Homo sapiens GGPS1 (Geranylgeranyl pyrophosphate synthase) [O95749] (entries 1 to 232 of 465)

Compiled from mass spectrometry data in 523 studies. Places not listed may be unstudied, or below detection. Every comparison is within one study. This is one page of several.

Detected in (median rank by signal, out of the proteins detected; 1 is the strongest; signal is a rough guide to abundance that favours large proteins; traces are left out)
- prostate cancer organoids [#1000 of 7100 (1 study)]
- MCF7 and T47D cells [#1300 of 7400 (1 study)]
- testis [#1300 of 5700 (1 study)]
- skin fibroblasts [#1400 of 5700 (3 studies, 1100 to 3100)]
- sperm [#1200 of 3300 (8 studies, middle half 900 to 1500)]
- iPSC-derived astrocytes [#1800 of 6800 (2 studies, 640 to 3000)]
- semen [#940 of 1800 (1 study)]
- BT-474 cells [#1900 of 5800 (4 studies, 1400 to 3000)]
- neural stem cells [#2300 of 8400 (2 studies, 710 to 3800)]
- choroid plexus organoids [#2000 of 6300 (1 study)]
- articular chondrocytes [#2100 of 7200 (1 study)]
- iPSC-derived midbrain dopaminergic neurons [#2100 of 6800 (2 studies, 1500 to 2700)]
- Hep3B2.1-7 cells [#2100 of 6600 (1 study)]
- HCC1937 cells [#1600 of 4100 (1 study)]
- THP-1 macrophages (Homo sapiens with Vaccinia virus) [#2200 of 7200 (1 study)]
- tear fluid [#1400 of 3100 (4 studies, 1000 to 2000)]
- bone marrow plasma cells [#2000 of 5900 (1 study)]
- KURAMOCHI cells [#1900 of 5100 (1 study)]
- THP-1 macrophages [#2000 of 5500 (6 studies, 1200 to 2400)]
- Capan-2 cells [#1900 of 4900 (1 study)]
- Panc-1 cells [#2200 of 6200 (6 studies, 1400 to 2800)]
- prostate cancer cells [#2500 of 8400 (2 studies, 1800 to 3300)]
- T-ALL cells [#2400 of 7500 (1 study)]
- pancreatic cancer cell lines [#1600 of 3500 (1 study)]
- placenta barrier model [#2300 of 7000 (1 study)]
- NCI-H1975 cells [#2500 of 7900 (1 study)]
- iPSC-derived dopaminergic neurons [#2600 of 8800 (1 study)]
- SCaBER cells [#2100 of 5400 (1 study)]
- iPSC-derived retinal pigment epithelium [#2500 of 7600 (1 study)]
- pancreatic tumor [#2700 of 8200 (2 studies, 2600 to 2700)]
- TT cells [#2700 of 8100 (1 study)]
- iPSC-derived neuronal cells [#2600 of 7600 (1 study)]
- cartilage chondrocytes [#1700 of 3100 (1 study)]
- head and neck squamous cell carcinoma tumor [#2900 of 9200 (1 study)]
- stratum corneum [#1800 of 3500 (1 study)]
- hippocampus [#2000 of 4100 (1 study)]
- SW480 cells [#2800 of 7900 (5 studies, 2400 to 4000)]
- SK-N-BE(2) cells [#2500 of 6600 (2 studies, 1800 to 3300)]
- 22Rv1 cells [#2500 of 6300 (4 studies, 1500 to 3800)]
- iPSC-derived neurons [#2600 of 6900 (3 studies, 2100 to 4600)]
- OVSAHO cells [#2200 of 5000 (1 study)]
- SH-SY5Y cells [#2700 of 7500 (12 studies, middle half 2300 to 3100)]
- ABC-1 cells [#1800 of 3300 (1 study)]
- T47D cells [#2400 of 5600 (5 studies, 1300 to 2700)]
- platelets [#1800 of 3100 (1 study)]
- A2780 cells [#2700 of 7300 (3 studies, 2100 to 4100)]
- induced neurons [#2800 of 7600 (3 studies, 2500 to 3600)]
- dermal fibroblasts [#2400 of 5300 (4 studies, 1500 to 4700)]
- iPSC-derived astrocytes (Homo sapiens with JC polyomavirus) [#2800 of 7600 (1 study)]
- diffuse intrinsic pontine glioma cells [#2100 of 4100 (1 study)]
- SW620 cells [#2800 of 7300 (2 studies, 2400 to 3100)]
- 2-cell embryo [#2500 of 6100 (1 study)]
- low-density neutrophils [#1800 of 3200 (1 study)]
- ovarian tumor [#2800 of 7300 (3 studies, 2500 to 3600)]
- BT-549 cells [#2500 of 5900 (4 studies, 370 to 2800)]
- THP-1 cells [#2400 of 5500 (12 studies, middle half 1800 to 3300)]
- OE19 cells [#1900 of 3200 (1 study)]
- OCI-AML2 cells [#2200 of 4400 (2 studies, 1400 to 3000)]
- mammary epithelial and breast cancer cell lines [#2100 of 4300 (1 study)]
- pancreatic duct-like organoids [#2300 of 5000 (2 studies, 2200 to 2500)]
- skin [#1900 of 3400 (3 studies, 1700 to 2700)]
- SNU-423 cells [#2700 of 6600 (1 study)]
- A431 cells [#2600 of 6200 (2 studies, 2100 to 3100)]
- OKF6/TERT1 cells [#2100 of 4100 (1 study)]
- DAOY cells [#2600 of 5900 (2 studies, 1900 to 3200)]
- SeAx cells [#2000 of 3500 (1 study)]
- glioblastoma [#2700 of 6400 (3 studies, 2300 to 6100)]
- SCC13 cells [#2200 of 4400 (1 study)]
- lymphoma cell lines [#3200 of 9100 (1 study)]
- cerebral organoids [#2600 of 6100 (5 studies, 1500 to 4300)]
- white matter [#2000 of 3600 (1 study)]
- DU145 cells [#2700 of 6200 (2 studies, 1900 to 3400)]
- SK-N-SH cells (Homo sapiens with Severe acute respiratory syndrome coronavirus 2) [#2300 of 4600 (1 study)]
- neutrophils [#1900 of 3000 (3 studies, 1500 to 2000)]
- brainstem [#2200 of 4000 (1 study)]
- breast tumor [#2600 of 5800 (2 studies, 2400 to 2900)]
- medulloblastoma tumor [#3100 of 8300 (1 study)]
- MAST109 cells [#3200 of 8700 (1 study)]
- HaCaT cells (Homo sapiens with Human alphaherpesvirus 1) [#2600 of 5800 (1 study)]
- A-498 cells [#3000 of 7400 (1 study)]
- H441 cells [#3100 of 7700 (2 studies, 3000 to 3200)]
- HFFF-TERT fibroblasts (Homo sapiens with Human betaherpesvirus 5) [#2900 of 7000 (2 studies)]
- VCaP cells [#2800 of 6300 (2 studies, 2600 to 3000)]
- HEK293T cells [#2800 of 6300 (27 studies, middle half 2200 to 3500)]
- differentiated neurons [#2000 of 3200 (1 study)]
- SW1463 cells [#3300 of 8600 (1 study)]
- OVCAR-8 cells [#2900 of 6600 (1 study)]
- embryonic stem cells [#3400 of 9000 (3 studies, 2600 to 6100)]
- neural progenitor cells [#3100 of 7300 (3 studies, 2900 to 3400)]
- differentiated neural progenitor cells [#2800 of 5900 (1 study)]
- MDA-MB-468 cells [#2800 of 6200 (4 studies, 2400 to 3300)]
- K562 cells [#2800 of 6100 (19 studies, middle half 2500 to 3400)]
- frontal cortex [#2700 of 5500 (2 studies, 2100 to 3200)]
- leukemic stem/progenitor cells [#3200 of 7800 (1 study)]
- melanoma [#3100 of 7300 (3 studies, 3100 to 3500)]
- medulla oblongata [#2000 of 2900 (1 study)]
- 1321N1 cells [#3800 of 11000 (1 study)]
- THP-1 cells (Homo sapiens with Semliki Forest virus) [#2600 of 4900 (1 study)]
- A549 cells (Homo sapiens with Simian adenovirus Y25 with Severe acute respiratory syndrome coronavirus 2) [#2900 of 6400 (1 study)]
- retinal pigment epithelium [#3100 of 7100 (1 study)]
- CD4+CCR6+ T cells [#2600 of 5000 (1 study)]
- cancer-associated fibroblasts [#3000 of 6700 (2 studies, 3000 to 3100)]
- RERF-LC-KJ cells [#2100 of 3300 (1 study)]
- keratinocytes [#2600 of 4900 (1 study)]
- Caco-2 cells [#2900 of 6000 (4 studies, 1400 to 4300)]
- colorectal cancer organoids [#3000 of 6200 (1 study)]
- MCF10A cells [#3200 of 7200 (5 studies, 430 to 4100)]
- HFFF-TERT fibroblasts (Homo sapiens with human cytomegalovirus) [#2900 of 5800 (1 study)]
- VL-17A cells [#2900 of 6100 (1 study)]
- pericytes (Homo sapiens with Human immunodeficiency virus 1 with Severe acute respiratory syndrome coronavirus 2) [#3000 of 6500 (1 study)]
- JHOC-5 cells [#3200 of 6900 (2 studies, 2600 to 3800)]
- HFFF2 cells (Homo sapiens with Human betaherpesvirus 5) [#3200 of 6800 (1 study)]
- pancreatic islets [#3200 of 6900 (1 study)]
- Mast97 cells [#3600 of 8700 (1 study)]
- pericytes (Homo sapiens with Severe acute respiratory syndrome coronavirus 2) [#3100 of 6500 (1 study)]
- heart left ventricle [#3200 of 6800 (2 studies, 2900 to 3400)]
- neurons [#2900 of 5800 (1 study)]
- Jurkat cells [#3300 of 7100 (8 studies, middle half 2600 to 3900)]
- HepG2 cells [#3400 of 7800 (9 studies, middle half 2900 to 3700)]
- chronic lymphocytic leukemia cells [#2500 of 4000 (2 studies, 2000 to 2900)]
- astrocytes (Homo sapiens with Severe acute respiratory syndrome coronavirus 2) [#2900 of 5600 (1 study)]
- MOLT-4 cells [#3000 of 6100 (1 study)]
- memory T cells [#2900 of 5500 (1 study)]
- CaOV3 cells [#2800 of 5000 (1 study)]
- BT-20 cells [#3000 of 6000 (2 studies, 2600 to 3500)]
- hippocampal graft (Homo sapiens with Mus musculus) [#3400 of 7600 (1 study)]
- SW1990 cells [#3300 of 7000 (1 study)]
- SK-MEL-2 cells [#3500 of 8000 (1 study)]
- H460 cells [#3200 of 6500 (1 study)]
- skin organoid epidermis [#3300 of 7100 (1 study)]
- HEK293T cells (Homo sapiens with Severe acute respiratory syndrome coronavirus 2) [#2800 of 5200 (1 study)]
- intestinal organoid monolayers (Homo sapiens with microbial community) [#3100 of 6300 (1 study)]
- OCI-AML3 cells [#2600 of 4300 (3 studies, 2600 to 2900)]
- skeletal muscle [#2600 of 4400 (2 studies)]
- SK-N-BE(2) cells (Homo sapiens with Human alphaherpesvirus 3) [#2900 of 5600 (1 study)]
- Flp-In 293 cells [#3500 of 7700 (1 study)]
- iPSC-derived midbrain progenitor cells [#3200 of 6700 (1 study)]
- mobilized peripheral blood CD34+ cells [#3600 of 8300 (1 study)]
- MEL202 R625G-DEG cells [#3500 of 7900 (1 study)]
- A549-ACE2 cells (Homo sapiens with Severe acute respiratory syndrome coronavirus 2) [#3000 of 5700 (2 studies, 2900 to 3200)]
- blood neutrophils [#2500 of 4000 (6 studies, 1200 to 2800)]
- peripheral blood mononuclear cells [#3100 of 6100 (4 studies, 2900 to 3900)]
- stem cell-derived cardiomyocyte aggregates [#2500 of 4000 (1 study)]
- endometrium [#2500 of 4000 (1 study)]
- MCF-7 cells [#3500 of 7400 (11 studies, middle half 3200 to 4600)]
- KM12SM cells [#3300 of 6700 (1 study)]
- lung adenocarcinoma cells [#3400 of 7100 (2 studies, 2900 to 3800)]
- tumor [#3200 of 6200 (1 study)]
- HFFF2 cells [#3300 of 6700 (1 study)]
- A549 cells (Homo sapiens with Influenza B virus) [#2900 of 5300 (1 study)]
- cardiac organoids [#3300 of 6600 (1 study)]
- AML cells [#3000 of 5700 (3 studies, 2300 to 3100)]
- double-positive cells [#3100 of 5800 (1 study)]
- pericytes [#3300 of 6500 (1 study)]
- cardiac endothelial cells [#3700 of 8400 (1 study)]
- A549-hACE2 cells [#3300 of 6700 (1 study)]
- NB1 cells [#3700 of 8300 (2 studies, 3000 to 4400)]
- A549-ACE2 cells [#3100 of 5700 (2 studies, 2800 to 3400)]
- blood outgrowth endothelial cells [#3700 of 8300 (1 study)]
- KM12C cells [#3300 of 6800 (1 study)]
- synovial fibroblasts [#3200 of 6000 (1 study)]
- astrocytes (Homo sapiens with Human immunodeficiency virus 1 with Severe acute respiratory syndrome coronavirus 2) [#3100 of 5600 (1 study)]
- stem cell-derived islets [#2800 of 4700 (1 study)]
- A549-hACE2 cells (Homo sapiens with Severe acute respiratory syndrome coronavirus 2) [#3400 of 6700 (1 study)]
- MM6 cells [#3200 of 5900 (1 study)]
- osteoblasts [#3500 of 7100 (1 study)]
- liver [#3200 of 6200 (2 studies, 3000 to 3500)]
- HT-29 cells [#3800 of 8300 (4 studies, 3100 to 4700)]
- SK-OV-3 cells [#2900 of 4900 (1 study)]
- bronchial epithelial cells (Homo sapiens with Severe acute respiratory syndrome coronavirus 2) [#3000 of 5400 (1 study)]
- HEK293 cells [#3500 of 7100 (28 studies, middle half 2800 to 4200)]
- brain [#3000 of 5100 (3 studies, 1700 to 4300)]
- pluripotent stem cell-derived neurons [#2700 of 4100 (1 study)]
- lentoid bodies [#3900 of 8700 (1 study)]
- WM239A cells [#3500 of 7200 (1 study)]
- NIH:OVCAR-3 cells [#2900 of 4900 (1 study)]
- thoracic aorta [#3500 of 6800 (1 study)]
- GSC456 glioblastoma stem cells [#3500 of 7000 (1 study)]
- prefrontal cortex [#3900 of 8500 (1 study)]
- ARPE-19 cells [#3800 of 8300 (1 study)]
- KCNR cells [#3900 of 8700 (1 study)]
- lung endothelial cells [#3900 of 8500 (1 study)]
- kidney tubular epithelial cells [#4100 of 9200 (1 study)]
- IMR-90 cells [#3700 of 7500 (1 study)]
- naive T cells [#3100 of 5400 (1 study)]
- LNCaP cells [#3400 of 6600 (3 studies, 2600 to 5900)]
- astrocytes [#3200 of 5600 (1 study)]
- UT-7 cells [#3300 of 5900 (1 study)]
- telencephalic organoids [#3300 of 5900 (1 study)]
- organotypic epidermis [#3500 of 6700 (1 study)]
- U2OS cells [#3700 of 7600 (7 studies, 2600 to 5600)]
- vertebra [#3200 of 5700 (1 study)]
- SNU-C5 cells (Homo sapiens with Escherichia coli) [#4100 of 9100 (1 study)]
- HaCaT cells [#4000 of 8400 (3 studies, 2700 to 4000)]
- cerebral cortex [#3200 of 5500 (2 studies, 2900 to 3500)]
- MDA-MB-415 cells [#2700 of 4000 (1 study)]
- HUVEC [#4000 of 8500 (3 studies, 3900 to 4300)]
- liver endothelial cells [#4000 of 8400 (1 study)]
- osteosarcoma cells [#3700 of 7100 (1 study)]
- bone marrow mesenchymal stromal cells [#3300 of 5800 (1 study)]
- lung [#4300 of 9800 (2 studies, 4200 to 4400)]
- MD55A3 cells [#3800 of 7700 (1 study)]
- KG-1 cells [#3400 of 6000 (1 study)]
- A549 cells [#3800 of 7400 (16 studies, middle half 3000 to 4200)]
- DLD-1 cells [#4100 of 8900 (3 studies, 4100 to 4200)]
- brain organoids (Homo sapiens with Oropouche virus) [#3200 of 5200 (1 study)]
- urothelial cells [#3800 of 7500 (1 study)]
- OCI-Ly1 cells [#3900 of 7900 (1 study)]
- tumor pericytes [#3300 of 5600 (1 study)]
- kidney endothelial cells [#4100 of 8500 (1 study)]
- right atrium [#3200 of 5200 (2 studies, 2900 to 3500)]
- urothelial cells (Homo sapiens with BK polyomavirus) [#3900 of 7500 (1 study)]
- HEK293 Flp-In cells [#4100 of 8400 (1 study)]
- SNU-C5 cells [#4000 of 8000 (1 study)]
- pancreatic neuroendocrine neoplasm [#3700 of 7000 (1 study)]
- iPSC-derived myoblasts [#3400 of 5700 (1 study)]
- MIA PaCa-2 cells [#3700 of 6800 (5 studies, 3200 to 5200)]
- SK-BR-3 cells [#3300 of 5600 (1 study)]
- AGS cells [#3300 of 5300 (3 studies, 3100 to 3400)]
- AsPC-1 cells [#3300 of 5300 (2 studies, 2600 to 4000)]
- colorectal tumor [#4500 of 10000 (1 study)]
- mesenchymal stem cells [#3900 of 7500 (1 study)]
- giant cell tumor of bone cells [#3800 of 7000 (1 study)]
- MV4-11 cells [#3800 of 7000 (4 studies, 3100 to 4500)]
- bronchial epithelial cells [#3300 of 5500 (1 study)]
- RC-K8 cells [#4000 of 7800 (1 study)]
- aortic endothelial cells [#4200 of 8600 (1 study)]
- endothelial colony forming cells [#4100 of 8300 (1 study)]
- HPAC cells [#3600 of 6100 (1 study)]
- N/TERT keratinocytes [#3100 of 4700 (1 study)]
- LNCaP AI cells [#3700 of 6700 (1 study)]
- OECM-1 cells [#3700 of 6700 (1 study)]